== Synaptonemal complex protein 3 (Sycp3), Mus musculus ==

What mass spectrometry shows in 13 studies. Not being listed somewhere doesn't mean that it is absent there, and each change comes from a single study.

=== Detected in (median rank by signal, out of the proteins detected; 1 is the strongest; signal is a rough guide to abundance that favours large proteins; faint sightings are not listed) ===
* spermatocytes: no. 530 of 7000 (1 study)
* round spermatids: no. 800 of 6100 (2 studies, 310 to 1300)
* testis: no. 1000 of 5900 (7 studies, 660 to 1400)
* spermatogonia: no. 2800 of 4600 (1 study)

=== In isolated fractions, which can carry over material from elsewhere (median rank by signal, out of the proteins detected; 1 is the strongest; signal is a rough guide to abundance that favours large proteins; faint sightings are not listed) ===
* pachytene/diplotene/diakinesis spermatocytes, chromatin: no. 170 of 2000 (1 study)
* leptotene/zygotene spermatocytes, chromatin: no. 190 of 1700 (1 study)

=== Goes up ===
* sorted male germ cells from mouse testis; zygotene vs leptotene spermatocytes: 6.1-fold (n=3)
* in vitro cultured undifferentiated spermatogonia from mouse testis; retinoic acid (36 h) vs untreated: 1.7-fold (n=3)

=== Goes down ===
* oocytes isolated from mouse ovaries; postnatal day 5 vs day 2: quantified only in P2 (n=6)
* sorted male germ cells from mouse testis; round spermatids vs late diplotene spermatocytes: 2.8-fold (n=3)
* testes of postnatal day 14 mice; Stra8-Cre Rnu11 (U11 snRNA) knockout vs control: 1.7-fold (n=3)

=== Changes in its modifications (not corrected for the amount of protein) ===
* S55 phosphorylation (P70281): mouse embryonic stem cells (E14TG2a) differentiated towards epiblast-like cells; 72 h of epiblast-like cell induction vs untreated: 8.7-fold higher (n=4)
* S57 phosphorylation (P70281): mouse embryonic stem cells (E14TG2a) differentiated towards epiblast-like cells; 72 h of epiblast-like cell induction vs untreated: 8.8-fold higher (n=4)